**Danio rerio Macrophage-capping protein (capgb)**

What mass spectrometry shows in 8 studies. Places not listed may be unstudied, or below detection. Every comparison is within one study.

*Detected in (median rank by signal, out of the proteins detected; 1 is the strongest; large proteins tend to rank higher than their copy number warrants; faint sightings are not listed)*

sperm: no. 250 of 4700 (1 study)
PAC2 cells: no. 740 of 6400 (1 study)
embryo: no. 840 of 2700 (2 studies, 650 to 1000)
larval trunk: no. 1300 of 5700 (1 study)
endothelial cells: no. 830 of 2000 (1 study)
eye: no. 1200 of 2700 (1 study)
liver: no. 2200 of 5200 (1 study)

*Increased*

bbs1 knockout vs wild type [whole eyes of adult zebrafish]: 2.1x (n=4)